**XP_023485233.1 (tubulin beta-4B chain), Equus caballus**

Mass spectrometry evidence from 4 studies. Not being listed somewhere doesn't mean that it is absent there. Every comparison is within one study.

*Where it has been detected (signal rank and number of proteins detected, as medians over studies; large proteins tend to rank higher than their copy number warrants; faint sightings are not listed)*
- conceptus — #41 of 730 (1 study)
- gluteal muscle — #140 of 310 (1 study)

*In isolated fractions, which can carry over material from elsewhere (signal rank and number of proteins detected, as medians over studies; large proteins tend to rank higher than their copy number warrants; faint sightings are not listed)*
- uterine fluid, extracellular vesicles — #24 of 520 (2 studies, 11 to 38)